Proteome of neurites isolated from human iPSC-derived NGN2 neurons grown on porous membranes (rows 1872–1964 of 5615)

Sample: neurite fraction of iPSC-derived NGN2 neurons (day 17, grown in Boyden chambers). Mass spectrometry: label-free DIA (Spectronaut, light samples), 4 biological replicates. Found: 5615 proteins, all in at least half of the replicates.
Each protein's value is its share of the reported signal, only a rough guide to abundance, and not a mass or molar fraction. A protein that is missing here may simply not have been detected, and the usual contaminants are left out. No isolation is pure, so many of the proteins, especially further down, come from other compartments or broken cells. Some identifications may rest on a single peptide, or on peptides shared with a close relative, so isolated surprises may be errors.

{"Gene": "KPNA1", "Accession": "P52294", "Protein": "Importin subunit alpha-5", "Abundance (ppm)": 64, "Found in": "4/4", "Annotated in": "cytoplasm and nucleus"}
{"Gene": "SYNJ2BP", "Accession": "P57105", "Protein": "Synaptojanin-2-binding protein", "Abundance (ppm)": 64, "Found in": "4/4", "Annotated in": "mitochondrion"}
{"Gene": "RAB33A", "Accession": "Q14088", "Protein": "Ras-related protein Rab-33A", "Abundance (ppm)": 64, "Found in": "4/4", "Annotated in": "cell membrane"}
{"Gene": "COPG2", "Accession": "Q9UBF2", "Protein": "Coatomer subunit gamma-2", "Abundance (ppm)": 64, "Found in": "4/4", "Annotated in": "cytoplasm and cytosol"}
{"Gene": "PHPT1", "Accession": "Q9NRX4", "Protein": "14 kDa phosphohistidine phosphatase", "Abundance (ppm)": 64, "Found in": "4/4", "Annotated in": "cytoplasm"}
{"Gene": "OSBP", "Accession": "P22059", "Protein": "Oxysterol-binding protein 1", "Abundance (ppm)": 64, "Found in": "4/4", "Annotated in": "cytoplasm and cytosol"}
{"Gene": "SEC61G", "Accession": "P60059", "Protein": "Protein transport protein Sec61 subunit gamma", "Abundance (ppm)": 64, "Found in": "4/4", "Annotated in": "endoplasmic reticulum"}
{"Gene": "SMPD3", "Accession": "Q9NY59", "Protein": "Sphingomyelin phosphodiesterase 3", "Abundance (ppm)": 63, "Found in": "4/4", "Annotated in": "Golgi and cell membrane"}
{"Gene": "LRFN1", "Accession": "Q9P244", "Protein": "Leucine-rich repeat and fibronectin type III domain-containing protein 1", "Abundance (ppm)": 63, "Found in": "4/4", "Annotated in": "membrane and synapse"}
{"Gene": "ILVBL", "Accession": "A1L0T0", "Protein": "2-hydroxyacyl-CoA lyase 2", "Abundance (ppm)": 63, "Found in": "4/4", "Annotated in": "endoplasmic reticulum"}
{"Gene": "DUSP12", "Accession": "Q9UNI6", "Protein": "Dual specificity protein phosphatase 12", "Abundance (ppm)": 63, "Found in": "4/4", "Annotated in": "nucleus and cytoplasm"}
{"Gene": "ACADSB", "Accession": "P45954", "Protein": "Short/branched chain specific acyl-CoA dehydrogenase, mitochondrial", "Abundance (ppm)": 63, "Found in": "4/4", "Annotated in": "mitochondrion"}
{"Gene": "AP3S2", "Accession": "P59780", "Protein": "AP-3 complex subunit sigma-2", "Abundance (ppm)": 63, "Found in": "4/4", "Annotated in": "Golgi and cytoplasmic vesicle membrane"}
{"Gene": "HSPBP1", "Accession": "Q9NZL4", "Protein": "Hsp70-binding protein 1", "Abundance (ppm)": 63, "Found in": "4/4", "Annotated in": ""}
{"Gene": "COPS5", "Accession": "Q92905", "Protein": "COP9 signalosome complex subunit 5", "Abundance (ppm)": 63, "Found in": "4/4", "Annotated in": "cytoplasm and cytosol"}
{"Gene": "NAGLU", "Accession": "P54802", "Protein": "Alpha-N-acetylglucosaminidase", "Abundance (ppm)": 63, "Found in": "4/4", "Annotated in": "lysosome"}
{"Gene": "HDLBP", "Accession": "Q00341", "Protein": "Vigilin", "Abundance (ppm)": 63, "Found in": "4/4", "Annotated in": "cytoplasm and nucleus"}
{"Gene": "KPNA2", "Accession": "P52292", "Protein": "Importin subunit alpha-1", "Abundance (ppm)": 63, "Found in": "4/4", "Annotated in": "cytoplasm and nucleus"}
{"Gene": "EXOC8", "Accession": "Q8IYI6", "Protein": "Exocyst complex component 8", "Abundance (ppm)": 63, "Found in": "4/4", "Annotated in": "cytoplasm and perinuclear region"}
{"Gene": "BCS1L", "Accession": "Q9Y276", "Protein": "Mitochondrial chaperone BCS1", "Abundance (ppm)": 63, "Found in": "4/4", "Annotated in": "mitochondrion"}
{"Gene": "PPP6C", "Accession": "O00743", "Protein": "Serine/threonine-protein phosphatase 6 catalytic subunit", "Abundance (ppm)": 63, "Found in": "4/4", "Annotated in": "mitochondrion and cytoplasm"}
{"Gene": "PIP4K2A", "Accession": "P48426", "Protein": "Phosphatidylinositol 5-phosphate 4-kinase type-2 alpha", "Abundance (ppm)": 63, "Found in": "4/4", "Annotated in": "cell membrane and nucleus"}
{"Gene": "PDCD2L", "Accession": "Q9BRP1", "Protein": "Programmed cell death protein 2-like", "Abundance (ppm)": 63, "Found in": "4/4", "Annotated in": ""}
{"Gene": "CORO2A", "Accession": "Q92828", "Protein": "Coronin-2A", "Abundance (ppm)": 63, "Found in": "4/4", "Annotated in": ""}
{"Gene": "CD59", "Accession": "P13987", "Protein": "CD59 glycoprotein", "Abundance (ppm)": 63, "Found in": "4/4", "Annotated in": "cell membrane and secreted"}
{"Gene": "RABIF", "Accession": "P47224", "Protein": "Guanine nucleotide exchange factor MSS4", "Abundance (ppm)": 63, "Found in": "4/4", "Annotated in": ""}
{"Gene": "SLC25A20", "Accession": "O43772", "Protein": "Mitochondrial carnitine/acylcarnitine carrier protein", "Abundance (ppm)": 63, "Found in": "4/4", "Annotated in": "mitochondrion"}
{"Gene": "AGPAT4", "Accession": "Q9NRZ5", "Protein": "1-acyl-sn-glycerol-3-phosphate acyltransferase delta", "Abundance (ppm)": 63, "Found in": "4/4", "Annotated in": "endoplasmic reticulum"}
{"Gene": "POLDIP2", "Accession": "Q9Y2S7", "Protein": "Polymerase delta-interacting protein 2", "Abundance (ppm)": 62, "Found in": "4/4", "Annotated in": "mitochondrion and nucleus"}
{"Gene": "NKRF", "Accession": "O15226", "Protein": "NF-kappa-B-repressing factor", "Abundance (ppm)": 62, "Found in": "3/4", "Annotated in": "nucleus and nucleolus"}
{"Gene": "PUM1", "Accession": "Q14671", "Protein": "Pumilio homolog 1", "Abundance (ppm)": 62, "Found in": "3/4", "Annotated in": "cytoplasm and p-body"}
{"Gene": "PLAA", "Accession": "Q9Y263", "Protein": "Phospholipase A-2-activating protein", "Abundance (ppm)": 62, "Found in": "4/4", "Annotated in": "nucleus and cytoplasm"}
{"Gene": "EXOG", "Accession": "Q9Y2C4", "Protein": "Nuclease EXOG, mitochondrial", "Abundance (ppm)": 62, "Found in": "4/4", "Annotated in": "mitochondrion"}
{"Gene": "CCDC92", "Accession": "Q53HC0", "Protein": "Coiled-coil domain-containing protein 92", "Abundance (ppm)": 62, "Found in": "4/4", "Annotated in": "cytoplasm and cytoskeleton"}
{"Gene": "DIAPH1", "Accession": "O60610", "Protein": "Protein diaphanous homolog 1", "Abundance (ppm)": 62, "Found in": "4/4", "Annotated in": "cell membrane and cell projection"}
{"Gene": "EIF2B1", "Accession": "Q14232", "Protein": "Translation initiation factor eIF2B subunit alpha", "Abundance (ppm)": 62, "Found in": "4/4", "Annotated in": "cytoplasm and cytosol"}
{"Gene": "ITGA3", "Accession": "P26006", "Protein": "Integrin alpha-3", "Abundance (ppm)": 62, "Found in": "4/4", "Annotated in": "cell membrane and cell projection"}
{"Gene": "PLXNA4", "Accession": "Q9HCM2", "Protein": "Plexin-A4", "Abundance (ppm)": 62, "Found in": "4/4", "Annotated in": "cell membrane"}
{"Gene": "CUL1", "Accession": "Q13616", "Protein": "Cullin-1", "Abundance (ppm)": 62, "Found in": "4/4", "Annotated in": ""}
{"Gene": "SCP2", "Accession": "P22307", "Protein": "Sterol carrier protein 2", "Abundance (ppm)": 62, "Found in": "4/4", "Annotated in": "peroxisome and cytoplasm"}
{"Gene": "FDFT1", "Accession": "P37268", "Protein": "Squalene synthase", "Abundance (ppm)": 62, "Found in": "4/4", "Annotated in": "endoplasmic reticulum"}
{"Gene": "ARMCX3", "Accession": "Q9UH62", "Protein": "Armadillo repeat-containing X-linked protein 3", "Abundance (ppm)": 62, "Found in": "4/4", "Annotated in": "mitochondrion and cytoplasm"}
{"Gene": "MRPL18", "Accession": "Q9H0U6", "Protein": "Large ribosomal subunit protein uL18m", "Abundance (ppm)": 62, "Found in": "4/4", "Annotated in": "mitochondrion"}
{"Gene": "CAP2", "Accession": "P40123", "Protein": "Adenylyl cyclase-associated protein 2", "Abundance (ppm)": 62, "Found in": "4/4", "Annotated in": "cell membrane"}
{"Gene": "FRY", "Accession": "Q5TBA9", "Protein": "Protein furry homolog", "Abundance (ppm)": 62, "Found in": "4/4", "Annotated in": "cytoplasm and cytoskeleton"}
{"Gene": "DNAJB6", "Accession": "O75190", "Protein": "DnaJ homolog subfamily B member 6", "Abundance (ppm)": 62, "Found in": "4/4", "Annotated in": "cytoplasm and perinuclear region"}
{"Gene": "SMYD3", "Accession": "Q9H7B4", "Protein": "Histone-lysine N-methyltransferase SMYD3", "Abundance (ppm)": 62, "Found in": "4/4", "Annotated in": "cytoplasm and nucleus"}
{"Gene": "TRRAP", "Accession": "Q9Y4A5", "Protein": "Transformation/transcription domain-associated protein", "Abundance (ppm)": 62, "Found in": "4/4", "Annotated in": "nucleus"}
{"Gene": "HOMER1", "Accession": "Q86YM7", "Protein": "Homer protein homolog 1", "Abundance (ppm)": 62, "Found in": "4/4", "Annotated in": "cytoplasm and postsynaptic density"}
{"Gene": "GFM1", "Accession": "Q96RP9", "Protein": "Elongation factor G, mitochondrial", "Abundance (ppm)": 62, "Found in": "4/4", "Annotated in": "mitochondrion"}
{"Gene": "PSME1", "Accession": "Q06323", "Protein": "Proteasome activator complex subunit 1", "Abundance (ppm)": 62, "Found in": "4/4", "Annotated in": ""}
{"Gene": "PNP", "Accession": "P00491", "Protein": "Purine nucleoside phosphorylase", "Abundance (ppm)": 62, "Found in": "4/4", "Annotated in": "cytoplasm"}
{"Gene": "MRPL1", "Accession": "Q9BYD6", "Protein": "Large ribosomal subunit protein uL1m", "Abundance (ppm)": 62, "Found in": "4/4", "Annotated in": "mitochondrion"}
{"Gene": "PPP4R3A", "Accession": "Q6IN85", "Protein": "Serine/threonine-protein phosphatase 4 regulatory subunit 3A", "Abundance (ppm)": 62, "Found in": "4/4", "Annotated in": "cytoplasm and cytoskeleton"}
{"Gene": "HECTD3", "Accession": "Q5T447", "Protein": "E3 ubiquitin-protein ligase HECTD3", "Abundance (ppm)": 62, "Found in": "4/4", "Annotated in": "cytoplasm and perinuclear region"}
{"Gene": "NPLOC4", "Accession": "Q8TAT6", "Protein": "Nuclear protein localization protein 4 homolog", "Abundance (ppm)": 62, "Found in": "4/4", "Annotated in": "cytoplasm and cytosol"}
{"Gene": "LZIC", "Accession": "Q8WZA0", "Protein": "Protein LZIC", "Abundance (ppm)": 61, "Found in": "4/4", "Annotated in": ""}
{"Gene": "SPCS3", "Accession": "P61009", "Protein": "Signal peptidase complex subunit 3", "Abundance (ppm)": 61, "Found in": "4/4", "Annotated in": "endoplasmic reticulum"}
{"Gene": "SNX18", "Accession": "Q96RF0", "Protein": "Sorting nexin-18", "Abundance (ppm)": 61, "Found in": "4/4", "Annotated in": "endomembrane system and endosome membrane"}
{"Gene": "AIFM1", "Accession": "O95831", "Protein": "Apoptosis-inducing factor 1, mitochondrial", "Abundance (ppm)": 61, "Found in": "4/4", "Annotated in": "mitochondrion and cytoplasm"}
{"Gene": "SEPTIN4", "Accession": "O43236", "Protein": "Septin-4", "Abundance (ppm)": 61, "Found in": "4/4", "Annotated in": "cytoplasm and cell projection"}
{"Gene": "HM13", "Accession": "Q8TCT9", "Protein": "Signal peptide peptidase", "Abundance (ppm)": 61, "Found in": "4/4", "Annotated in": "endoplasmic reticulum and membrane"}
{"Gene": "KIF3B", "Accession": "O15066", "Protein": "Kinesin-like protein KIF3B", "Abundance (ppm)": 61, "Found in": "4/4", "Annotated in": "cytoplasm and cytoskeleton"}
{"Gene": "TTC7B", "Accession": "Q86TV6", "Protein": "Tetratricopeptide repeat protein 7B", "Abundance (ppm)": 61, "Found in": "4/4", "Annotated in": "cytoplasm and cytosol"}
{"Gene": "CHCHD6", "Accession": "Q9BRQ6", "Protein": "MICOS complex subunit MIC25", "Abundance (ppm)": 61, "Found in": "4/4", "Annotated in": "mitochondrion"}
{"Gene": "SKIC3", "Accession": "Q6PGP7", "Protein": "Superkiller complex protein 3", "Abundance (ppm)": 61, "Found in": "4/4", "Annotated in": "cytoplasm and nucleus"}
{"Gene": "CMIP", "Accession": "Q8IY22", "Protein": "C-Maf-inducing protein", "Abundance (ppm)": 61, "Found in": "4/4", "Annotated in": "nucleus and cytoplasm"}
{"Gene": "CLINT1", "Accession": "Q14677", "Protein": "Clathrin interactor 1", "Abundance (ppm)": 61, "Found in": "4/4", "Annotated in": "cytoplasm and perinuclear region"}
{"Gene": "VASP", "Accession": "P50552", "Protein": "Vasodilator-stimulated phosphoprotein", "Abundance (ppm)": 61, "Found in": "4/4", "Annotated in": "cytoplasm and cytoskeleton"}
{"Gene": "PDCL2", "Accession": "Q8N4E4", "Protein": "Phosducin-like protein 2", "Abundance (ppm)": 61, "Found in": "3/4", "Annotated in": "endoplasmic reticulum"}
{"Gene": "MAPK8IP1", "Accession": "Q9UQF2", "Protein": "C-Jun-amino-terminal kinase-interacting protein 1", "Abundance (ppm)": 61, "Found in": "4/4", "Annotated in": "cytoplasm and perinuclear region"}
{"Gene": "MARS1", "Accession": "P56192", "Protein": "Methionine--tRNA ligase, cytoplasmic", "Abundance (ppm)": 61, "Found in": "4/4", "Annotated in": "cytoplasm and cytosol"}
{"Gene": "TAF15", "Accession": "Q92804", "Protein": "TATA-binding protein-associated factor 2N", "Abundance (ppm)": 61, "Found in": "4/4", "Annotated in": "nucleus and cytoplasm"}
{"Gene": "USP47", "Accession": "Q96K76", "Protein": "Ubiquitin carboxyl-terminal hydrolase 47", "Abundance (ppm)": 61, "Found in": "4/4", "Annotated in": "cytoplasm"}
{"Gene": "CHAT", "Accession": "P28329", "Protein": "Choline O-acetyltransferase", "Abundance (ppm)": 61, "Found in": "4/4", "Annotated in": ""}
{"Gene": "PPOX", "Accession": "P50336", "Protein": "Protoporphyrinogen oxidase", "Abundance (ppm)": 61, "Found in": "4/4", "Annotated in": "mitochondrion"}
{"Gene": "NPC2", "Accession": "P61916", "Protein": "NPC intracellular cholesterol transporter 2", "Abundance (ppm)": 61, "Found in": "4/4", "Annotated in": "secreted and endoplasmic reticulum"}
{"Gene": "VGF", "Accession": "O15240", "Protein": "Neurosecretory protein VGF", "Abundance (ppm)": 61, "Found in": "4/4", "Annotated in": "secreted and cytoplasmic vesicle"}
{"Gene": "UFC1", "Accession": "Q9Y3C8", "Protein": "Ubiquitin-fold modifier-conjugating enzyme 1", "Abundance (ppm)": 61, "Found in": "4/4", "Annotated in": ""}
{"Gene": "PLEKHA5", "Accession": "Q9HAU0", "Protein": "Pleckstrin homology domain-containing family A member 5", "Abundance (ppm)": 61, "Found in": "4/4", "Annotated in": "cytoplasm"}
{"Gene": "FMNL2", "Accession": "Q96PY5", "Protein": "Formin-like protein 2", "Abundance (ppm)": 61, "Found in": "4/4", "Annotated in": "cytoplasm"}
{"Gene": "NAV3", "Accession": "Q8IVL0", "Protein": "Neuron navigator 3", "Abundance (ppm)": 61, "Found in": "4/4", "Annotated in": "nucleus"}
{"Gene": "GFUS", "Accession": "Q13630", "Protein": "GDP-L-fucose synthase", "Abundance (ppm)": 61, "Found in": "4/4", "Annotated in": ""}
{"Gene": "OCIAD1", "Accession": "Q9NX40", "Protein": "OCIA domain-containing protein 1", "Abundance (ppm)": 61, "Found in": "4/4", "Annotated in": "endosome"}
{"Gene": "SCG2", "Accession": "P13521", "Protein": "Secretogranin-2", "Abundance (ppm)": 61, "Found in": "4/4", "Annotated in": "secreted"}
{"Gene": "IVD", "Accession": "P26440", "Protein": "Isovaleryl-CoA dehydrogenase, mitochondrial", "Abundance (ppm)": 61, "Found in": "4/4", "Annotated in": "mitochondrion"}
{"Gene": "UPF1", "Accession": "Q92900", "Protein": "Regulator of nonsense transcripts 1", "Abundance (ppm)": 60, "Found in": "4/4", "Annotated in": "cytoplasm and p-body"}
{"Gene": "PNPO", "Accession": "Q9NVS9", "Protein": "Pyridoxine-5'-phosphate oxidase", "Abundance (ppm)": 60, "Found in": "4/4", "Annotated in": ""}
{"Gene": "CARMIL1", "Accession": "Q5VZK9", "Protein": "F-actin-uncapping protein LRRC16A", "Abundance (ppm)": 60, "Found in": "4/4", "Annotated in": "cytoplasm and cytoskeleton"}
{"Gene": "INPP5F", "Accession": "Q9Y2H2", "Protein": "Phosphatidylinositide phosphatase SAC2", "Abundance (ppm)": 60, "Found in": "4/4", "Annotated in": "membrane and clathrin-coated pit"}
{"Gene": "PARD6B", "Accession": "Q9BYG5", "Protein": "Partitioning defective 6 homolog beta", "Abundance (ppm)": 60, "Found in": "4/4", "Annotated in": "cytoplasm and cell membrane"}
{"Gene": "YARS2", "Accession": "Q9Y2Z4", "Protein": "Tyrosine--tRNA ligase, mitochondrial", "Abundance (ppm)": 60, "Found in": "4/4", "Annotated in": "mitochondrion"}
{"Gene": "TTC9B", "Accession": "Q8N6N2", "Protein": "Tetratricopeptide repeat protein 9B", "Abundance (ppm)": 60, "Found in": "4/4", "Annotated in": ""}